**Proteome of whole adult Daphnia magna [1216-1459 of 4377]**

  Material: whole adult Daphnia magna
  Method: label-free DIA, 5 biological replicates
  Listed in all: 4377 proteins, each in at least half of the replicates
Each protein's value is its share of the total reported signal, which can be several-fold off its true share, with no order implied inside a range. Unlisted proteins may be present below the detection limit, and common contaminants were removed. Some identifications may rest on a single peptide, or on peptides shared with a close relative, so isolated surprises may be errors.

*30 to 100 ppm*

| Gene | Accession | Description |
| --- | --- | --- |
| APZ42_001362 | A0A164J1E4 | Electron transfer flavoprotein-ubiquinone oxidoreductase |
| APZ42_001518 | A0A164IXG5 | Long-chain-fatty-acid--CoA ligase |
| APZ42_001576 | A0A164IW15 | BRO1 domain-containing protein |
| APZ42_002290 | A0A164IDD2 | 4-coumarate--CoA ligase 3 |
| APZ42_002834 | A0A164I0D6 | Equilibrative nucleoside transporter 1 |
| APZ42_004282 | A0A164H5T2 | Cuticular-like protein |
| APZ42_004537 | A0A0P5BDV5 | VWFA domain-containing protein |
| APZ42_005563 | A0A164GDN0 | Lysosomal alpha-glucosidase |
| APZ42_005696 | A0A164GB84 | Uncharacterized protein |
| APZ42_005974 | A0A164G5F1 | Xaa-Pro dipeptidase |
| APZ42_006201 | A0A164G1B4 | Uncharacterized protein |
| APZ42_006466 | A0A164FVY5 | CUB domain-containing protein |
| APZ42_006935 | A0A164FM53 | Uncharacterized protein |
| APZ42_010462 | A0A162BP07 | Microsomal signal peptidase 25 kDa subunit |
| APZ42_011045 | A0A0P5XVF5 | LDLR chaperone boca |
| APZ42_011062 | A0A162T5T0 | Poly-binding protein 3 |
| APZ42_011187 | A0A162CIV8 | VOC domain-containing protein |
| APZ42_011248 | A0A162SIK0 | Chitin-binding type-2 domain-containing protein |
| APZ42_011298 | A0A0N8E077 | Ubiquitin carboxyl-terminal hydrolase |
| APZ42_011330 | A0A162SM53 | Obg-like ATPase 1 |
| APZ42_011459 | A0A0P6DDW7 | Mitochondrial thioredoxin |
| APZ42_011462 | A0A0P5Z6H7 | Disulfide-isomerase A5 |
| APZ42_011587 | A0A162SU31 | Kynureninase |
| APZ42_011607 | A0A162SUT7 | Hydroxymethylbilane synthase |
| APZ42_011800 | A0A0N8DC99 | Carbonyl reductase |
| APZ42_011833 | A0A162SG50 | Methionine adenosyltransferase 2 subunit beta |
| APZ42_011940 | A0A162SC90 | Vitelline membrane outer layer protein 1 |
| APZ42_012017 | A0A162SA55 | Glutathione peroxidase |
| APZ42_012130 | A0A162S471 | Importin-5 |
| APZ42_012131 | A0A0P5LAC7 | Glutamine amidotransferase |
| APZ42_012234 | A0A0P5RWF1 | Cystine/glutamate transporter |
| APZ42_012418 | A0A162RU15 | 1-acyl-sn-glycerol-3-phosphate acyltransferase delta |
| APZ42_012423 | A0A0N8CZK6 | Aldehyde dehydrogenase family 8 member A1 |
| APZ42_012465 | A0A162RV77 | Mitochondrial import receptor subunit TOM70 |
| APZ42_012670 | A0A0P6H0X2 | Trafficking protein particle complex subunit |
| APZ42_012673 | A0A162RKY7 | Transmembrane protein |
| APZ42_012707 | A0A162RJK9 | Contactin associated protein-like 5-1 |
| APZ42_012809 | A0A0P5HJU7 | Putative Serum amyloid A-1 protein |
| APZ42_012822 | A0A0P4YM56 | Uncharacterized protein |
| APZ42_012844 | A0A0P5Z941 | Histidine ammonia-lyase |
| APZ42_012849 | A0A162REP4 | Superoxide dismutase |
| APZ42_012906 | A0A0P5VFW0 | RNA helicase |
| APZ42_013033 | A0A0P5ABZ7 | H/ACA ribonucleoprotein complex subunit |
| APZ42_013128 | A0A162R1H7 | Complex I-B14.5a |
| APZ42_013142 | A0A0P6BK02 | Dehydrogenase/reductase SDR family member |
| APZ42_013146 | A0A0P5ZEU9 | Heme-binding protein 2 |
| APZ42_013174 | A0A162R329 | Ras-related protein Rab-10 |
| APZ42_013317 | A0A0P5KWH8 | FAS1 domain-containing protein |
| APZ42_013392 | A0A162QZI0 | Putative Hydroxypyruvate isomerase |
| APZ42_013400 | A0A162QZ70 | Formimidoyltransferase-cyclodeaminase |
| APZ42_013456 | A0A162QUS8 | Fasciclin-3 |
| APZ42_013602 | A0A162QMV6 | CUB domain-containing protein |
| APZ42_013606 | A0A0N8CWW1 | TRK-fused protein |
| APZ42_013664 | A0A0P4XPR5 | Putative Serine/arginine-rich splicing factor 2 |
| APZ42_013944 | A0A162QBW2 | Ig-like domain-containing protein |
| APZ42_014109 | A0A162PZ17 | Methylcrotonoyl-CoA carboxylase beta chain, mitochondrial |
| APZ42_014195 | A0A0P5TDM8 | Ataxin-2 |
| APZ42_014289 | A0A162Q729 | LSM12 protein |
| APZ42_014350 | A0A162Q7T6 | Putative UDP-glucuronosyltransferase |
| APZ42_014505 | A0A162PTI6 | Uncharacterized protein |
| APZ42_014660 | A0A162PPJ9 | L-2-hydroxyglutarate dehydrogenase |
| APZ42_014672 | A0A0P5T7S7 | Ubiquitin-conjugating enzyme E2-17 kDa |
| APZ42_014759 | A0A162PLL6 | 5-oxoprolinase |
| APZ42_015048 | A0A162P4Q8 | Putative Serine/threonine-protein kinase/endoribonuclease IRE2 |
| APZ42_015058 | A0A162P5A8 | Putative Niemann-pick type C protein |
| APZ42_015149 | A0A0P5K224 | Serine/threonine protein phosphatase 2A regulatory subunit |
| APZ42_015152 | A0A162P819 | Zinc finger cchc domain containing-like protein |
| APZ42_015384 | A0A162PFB4 | CHK domain-containing protein |
| APZ42_015834 | A0A162NDI1 | Ubiquitin-conjugating enzyme E2 G1 |
| APZ42_015879 | A0A0P5AUA9 | Elongation factor 1-alpha |
| APZ42_015930 | A0A0P5ZK71 | Uncharacterized protein |
| APZ42_015977 | A0A162NI02 | Cellobiohydrolase CHBI |
| APZ42_015979 | A0A162NIM7 | Ribose-phosphate diphosphokinase |
| APZ42_016084 | A0A0N8DXA7 | Minor histocompatibility antigen H13 |
| APZ42_016100 | A0A162NKV7 | Putative Leucine-rich repeat-containing protein 3 |
| APZ42_016101 | A0A0P5Q759 | 3-hydroxyacyl-CoA dehydrogenase type-2 |
| APZ42_016157 | A0A0P6FED8 | UPF0389 protein |
| APZ42_016347 | A0A165ADD4 | DNA topoisomerase 2 |
| APZ42_016500 | A0A165AGF4 | 4-hydroxy-2-oxoglutarate aldolase, mitochondrial |
| APZ42_016747 | A0A165A4N8 | von Willebrand factor A domain-containing protein 5A |
| APZ42_016802 | A0A0P5AXX5 | Secreted frizzled-related protein |
| APZ42_016948 | A0A165AA26 | Polyprenol reductase |
| APZ42_016952 | A0A165A9N0 | Methylosome subunit pICln |
| APZ42_017008 | A0A165AAN5 | Acyl-coenzyme A oxidase |
| APZ42_017009 | A0A165AB36 | RNA helicase |
| APZ42_017011 | A0A0P5ME33 | Sorting nexin-2 |
| APZ42_017079 | A0A165A1G4 | Mitochondrial import receptor subunit TOM40B |
| APZ42_017098 | A0A0P5YMZ4 | Sulfite oxidase |
| APZ42_017134 | A0A0P5XQ96 | Clip-domain serine protease |
| APZ42_017392 | A0A162CK86 | Sodium/potassium-transporting ATPase subunit alpha |
| APZ42_017689 | A0A165A0I1 | Apolipoprotein D |
| APZ42_017792 | A0A0P5HQ92 | Putative Caspase Dronc |
| APZ42_017866 | A0A0N8C3W3 | Putative Small glutamine-rich tetratricopeptide repeat-containing protein alpha |
| APZ42_018034 | A0A162CJ32 | 2-hydroxyacyl-CoA lyase 2 |
| APZ42_018040 | A0A164ZI70 | Serine/threonine-protein phosphatase |
| APZ42_018132 | A0A0P5XLP0 | small monomeric GTPase |
| APZ42_018345 | A0A164Z542 | Aspartate dehydrogenase domain-containing protein |
| APZ42_018402 | A0A0P5ZN09 | Lysophospholipid acyltransferase |
| APZ42_018512 | A0A0N7ZUK4 | Cuticle protein |
| APZ42_018525 | A0A164Z1N4 | Acylamino-acid-releasing enzyme |
| APZ42_018550 | A0A164Z0H6 | Tripeptidyl-peptidase 2 |
| APZ42_018665 | A0A0P5PLK5 | Bicoid stability factor |
| APZ42_018681 | A0A0N8C470 | Chromatin assembly factor 1 subunit B |
| APZ42_018746 | A0A164YST4 | Actin-binding LIM protein 1 |
| APZ42_018877 | A0A164YWJ0 | Trypsin |
| APZ42_018887 | A0A0P5UJD1 | Aamy domain-containing protein |
| APZ42_018955 | A0A162CH04 | Pseudouridine-5'-phosphatase |
| APZ42_019006 | A0A164YLF3 | Putative Nodal modulator 2 |
| APZ42_019226 | A0A0P5QCV9 | Complex I-B16.6 |
| APZ42_019233 | A0A164YEP8 | NEDD4-binding 2 2-like protein |
| APZ42_019443 | A0A164Y7E8 | Enhancer of sevenless 2B protein |
| APZ42_019580 | A0A0P5N527 | Elongin-C |
| APZ42_019642 | A0A164YBJ9 | Vitellogenin-1 |
| APZ42_019726 | A0A164XNL9 | Glycerol kinase |
| APZ42_020053 | A0A164XZZ5 | Putative RNA-binding protein squid |
| APZ42_020058 | A0A0N8A305 | Cral/trio domain-containing protein |
| APZ42_020214 | A0A164Y319 | Uncharacterized protein |
| APZ42_020218 | A0A0P5D5G9 | Arginyl-tRNA synthetase |
| APZ42_020230 | A0A162CN69 | HIT domain-containing protein |
| APZ42_020233 | A0A164Y350 | Mitochondrial import inner membrane translocase subunit |
| APZ42_020458 | A0A0P5T966 | E2 ubiquitin-conjugating enzyme |
| APZ42_020500 | A0A164X5Z5 | DnaJ subfamily C member 3 |
| APZ42_020549 | A0A164X8E9 | LYR motif-containing protein 4 |
| APZ42_020647 | A0A164XAI5 | Ribokinase |
| APZ42_020720 | A0A162CCB5 | Putative Alpha-mannosidase |
| APZ42_020745 | A0A162CL78 | Thyroid receptor-interacting protein 6 |
| APZ42_020836 | A0A0P5MYH6 | Congested trachea protein |
| APZ42_020868 | A0A164XG23 | Transcription factor ETV6-like protein |
| APZ42_020915 | A0A164X3T2 | 2-oxoisovalerate dehydrogenase subunit alpha |
| APZ42_020928 | A0A164X449 | Mutant tan |
| APZ42_021009 | A0A162CB44 | Alpha-amylase |
| APZ42_021013 | A0A164WWC9 | Uncharacterized protein |
| APZ42_021169 | A0A0P5VGK3 | Eukaryotic peptide chain release factor GTP-binding subunit ERF3A |
| APZ42_021265 | A0A164WTV1 | C-type lectin CTL-galactose binding |
| APZ42_021299 | A0A164WT06 | 28 kDa HEAT-and acid-stable phosphoprotein |
| APZ42_021610 | A0A164WIQ8 | Protein kinase C |
| APZ42_021624 | A0A164WID2 | Serine/threonine-protein phosphatase |
| APZ42_021627 | A0A162C9T6 | Ferrochelatase |
| APZ42_021693 | A0A164WFU6 | Mitochondrial import inner membrane translocase subunit TIM50 |
| APZ42_021703 | A0A164WFM5 | Transmembrane protein 50B |
| APZ42_021978 | A0A164W6N8 | Tetraspanin |
| APZ42_022011 | A0A164VZC4 | Uncharacterized protein |
| APZ42_022052 | A0A164W0J8 | Succinate dehydrogenase cytochrome b560 subunit, mitochondrial |
| APZ42_022101 | A0A164W1X7 | Uncharacterized protein |
| APZ42_022102 | A0A164W1L2 | Carbonic anhydrase |
| APZ42_022195 | A0A164W4B7 | Protein quiver |
| APZ42_022275 | A0A0P5UMS0 | Dynein heavy chain, cytoplasmic |
| APZ42_022325 | A0A164VFJ5 | Insulin-degrading enzyme |
| APZ42_022452 | A0A0P6GQB8 | Src substrate cortactin |
| APZ42_022513 | A0A0P5STJ1 | Mannanase |
| APZ42_022516 | A0A164VKF8 | CUB domain-containing protein |
| APZ42_022586 | A0A164VLQ3 | C-type lectin domain-containing protein |
| APZ42_022732 | A0A164VT44 | UPF0462 protein |
| APZ42_022972 | A0A0P5ZGV0 | Calcium-activated chloride channel regulator 2 |
| APZ42_023016 | A0A164VAA4 | Phospholipase D3 |
| APZ42_023090 | A0A0P5XSN0 | Mago nashi |
| APZ42_023165 | A0A0P5T1D6 | ROP protein |
| APZ42_023326 | A0A164V1P9 | Hsp90 chaperone protein kinase-targeting subunit |
| APZ42_023434 | A0A164UWZ8 | Dihydropyrimidine dehydrogenase |
| APZ42_023705 | A0A0P5K9A0 | Calpain-3 |
| APZ42_023760 | A0A0P6F3H7 | Putative Glutathione S-transferase theta-1 |
| APZ42_023872 | A0A164U9A4 | Rrn7/TAF1B C-terminal cyclin domain-containing protein |
| APZ42_023911 | A0A162DFW6 | Copine-8 |
| APZ42_024200 | A0A0P5XPY7 | Ras protein 2 |
| APZ42_024493 | A0A164TXG6 | Probable imidazolonepropionase |
| APZ42_024494 | A0A164TX14 | L-allo-threonine aldolase |
| APZ42_024509 | A0A164TXF5 | Transmembrane 9 superfamily member |
| APZ42_024676 | A0A164TTY0 | Endo-beta-1,4-mannanase |
| APZ42_024686 | A0A162DEM5 | Endo-beta-1,4-mannanase |
| APZ42_024722 | A0A0P5X6U3 | Tetraspanin |
| APZ42_024906 | A0A164TPL6 | Maltase A6 |
| APZ42_025146 | A0A164TED7 | Dihydrolipoamide acetyltransferase component of pyruvate dehydrogenase complex |
| APZ42_025663 | A0A164SVD1 | SUMO-activating enzyme subunit 1 |
| APZ42_025682 | A0A164SRW4 | Protein NAT1 |
| APZ42_025710 | A0A162EES8 | OCIA domain-containing protein 1 |
| APZ42_026109 | A0A0N8AG48 | Carboxypeptidase A5 |
| APZ42_026236 | A0A0P5IN29 | Ras-related C3 botulinum toxin substrate |
| APZ42_026444 | A0A0P5SRS9 | MAM domain-containing glycosylphosphatidylinositol anchor protein 1 |
| APZ42_026705 | A0A0P5C260 | Heterogeneous nuclear ribonucleoprotein Q |
| APZ42_026804 | A0A164RYX5 | Major heat shock 70 kDa protein Bbb |
| APZ42_026813 | A0A0P5XCQ6 | Dna replication factor/protein phosphatase inhibitor set/spr-2 |
| APZ42_026814 | A0A0P5AAK5 | Fibulin-5 |
| APZ42_026921 | A0A0P5SUD9 | Peptidylprolyl isomerase |
| APZ42_027163 | A0A0P4Z910 | Peroxin-19 |
| APZ42_027257 | A0A0P5ZIC2 | Hu li tai shao-like protein |
| APZ42_027630 | A0A164R5N9 | Putative Cytochrome P450 6a19 |
| APZ42_027673 | A0A0P6G1N5 | Serine threonine-protein kinase |
| APZ42_027762 | A0A0P5ESK7 | Ribonucleoside-diphosphate reductase |
| APZ42_028072 | A0A162D7N3 | NSFL1 cofactor p47 |
| APZ42_028075 | A0A0P5ZDU6 | Long-chain fatty acid transport protein 1 |
| APZ42_028166 | A0A164QK41 | Uncharacterized protein |
| APZ42_028282 | A0A162D7B5 | Signal recognition particle receptor subunit alpha |
| APZ42_028570 | A0A0P5YC79 | Vesicle-fusing ATPase |
| APZ42_028632 | A0A164Q7X2 | Putative Chitinase 3 |
| APZ42_028881 | A0A0P6ESS0 | Dynactin subunit |
| APZ42_029234 | A0A162D588 | [Histone H4]-N-methyl-L-lysine(20) N-methyltransferase |
| APZ42_029335 | A0A162D4L2 | Integrin alpha-PS2 |
| APZ42_029343 | A0A0P5D948 | Protein disulfide-isomerase |
| APZ42_029594 | A0A164PQS1 | Putative U5 small nuclear ribonucleoprotein 200 kDa helicase |
| APZ42_029676 | A0A0N8CHX4 | Tryptophan 2,3-dioxygenase |
| APZ42_030519 | A0A0P5JZ28 | Dehydrogenase/reductase SDR family member |
| APZ42_030562 | A0A0P5H4J1 | Proteasome activator complex subunit |
| APZ42_030619 | A0A164NPE0 | Thioredoxin domain-containing protein |
| APZ42_030789 | A0A164NC55 | Ras-related protein Rap-1B |
| APZ42_030840 | A0A164NEH7 | Putative A disintegrin and metalloproteinase with thrombospondin motifs 2 |
| APZ42_030843 | A0A162DCS6 | Serine racemase |
| APZ42_030846 | A0A162DCT5 | MINDY_DUB domain-containing protein |
| APZ42_030887 | A0A0P6A4K9 | Gamma-glutamyl transpeptidase |
| APZ42_031016 | A0A164NA34 | ATP-binding cassette sub-family D member 2 |
| APZ42_031202 | A0A164N1J4 | CS domain-containing protein |
| APZ42_031490 | A0A0P4YEE9 | DnaJ subfamily A member |
| APZ42_031694 | A0A0N7ZK83 | Ubiquitin carboxyl-terminal hydrolase |
| APZ42_031728 | A0A0P5GFV9 | 26S proteasome non-ATPase regulatory subunit |
| APZ42_031731 | A0A0P5NAS0 | Angiopoietin-2 |
| APZ42_031735 | A0A164MLL9 | Relative of woc, isoform C |
| APZ42_032023 | A0A0P5TJJ6 | Carboxypeptidase A1 |
| APZ42_032060 | A0A164MAE0 | Developmentally-regulated GTP-binding protein 1 |
| APZ42_032061 | A0A0P5U8Z8 | Carnitine O-palmitoyltransferase |
| APZ42_032068 | A0A164MAL5 | Smoothelin domain-containing protein |
| APZ42_032293 | A0A164M2K4 | Microsomal triglyceride transfer protein large subunit |
| APZ42_032299 | A0A164M3T1 | Beta-galactosidase |
| APZ42_032349 | A0A164M2A5 | MICOS complex subunit MIC10 |
| APZ42_032403 | A0A164M0I8 | Signal sequence receptor subunit alpha |
| APZ42_032511 | A0A162D8J4 | Syndapin |
| APZ42_032739 | A0A164LU31 | Sorbitol dehydrogenase |
| APZ42_032827 | A0A0P5UID6 | Serine/threonine protein phosphatase 2A regulatory subunit |
| APZ42_033024 | A0A0N8ECI7 | Delta-aminolevulinic acid dehydratase |
| APZ42_033654 | A0A0P5SU58 | Unconventional myosin-6 |
| APZ42_034074 | A0A164KG21 | Putative Collagen alpha-1(XIII) chain |
| APZ42_034078 | A0A164KG45 | Collagen alpha-1(XV) chain-like protein |
| APZ42_034122 | A0A164KGW9 | Putative Translational activator GCN1 |
| APZ42_034371 | A0A164K5K2 | Vitellogenin receptor |
| APZ42_034404 | A0A164K561 | Cuticle protein |
| EOG090X03QT | A0A4Y7ME98 | Phenylalanyl-tRNA synthetase beta subunit |
| EOG090X04UV | A0A4Y7MHW4 | 26S proteasome non-ATPase regulatory subunit 12 |
| EOG090X08NC | A0A4Y7MRP9 | 26S proteasome non-ATPase regulatory subunit 4 |
| EOG090X0AVX | A0A162P417 | Eukaryotic translation initiation factor 2 subunit 2 |
| EOG090X0B9X | A0A0P4XHM2 | Dolichol-phosphate mannosyltransferase subunit 1 |
| EOG090X0CE5 | A0A0P5T212 | Proteasome subunit beta |
| EOG090X0E0P | A0A4Y7MPX7 | EOG090X0E0P |
| EOG090X0ESN | A0A164YAE8 | Protein lin-7 homolog |
| EOG090X0GN3 | A0A0P5FHN5 | Sorting nexin-3 |
| EOG090X0KYU | A0A0P5NL17 | U6 snRNA-associated Sm-like protein LSm7 |
| EOG090X0LQS | A0A0P5R773 | Peptidyl-prolyl cis-trans isomerase |